## Proteus mirabilis rbfA (Ribosome-binding factor A) [B4F2C0]

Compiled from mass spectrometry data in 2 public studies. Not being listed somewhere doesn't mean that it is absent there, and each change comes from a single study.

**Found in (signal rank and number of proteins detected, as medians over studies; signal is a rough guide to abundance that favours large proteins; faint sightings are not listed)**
biofilm (Proteus mirabilis with Escherichia coli with Enterococcus faecalis) [no. 350 of 5700 (1 study)]
biofilm (Proteus mirabilis with Escherichia coli) [no. 360 of 5300 (1 study)]
biofilm (Proteus mirabilis with Enterococcus faecalis) [no. 380 of 5000 (1 study)]
cultured cells [no. 380 of 1700 (1 study)]